**Danio rerio si:dkey-12j5.1 (Si:dkey-12j5.1) [E9QH38]**

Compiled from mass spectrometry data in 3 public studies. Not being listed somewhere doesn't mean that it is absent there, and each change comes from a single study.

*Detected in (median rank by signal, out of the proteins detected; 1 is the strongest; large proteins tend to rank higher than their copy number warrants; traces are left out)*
  embryo — rank 2300 of 3800 (1 study)
  liver — rank 3600 of 5200 (1 study)
  larval trunk — rank 4400 of 6800 (1 study)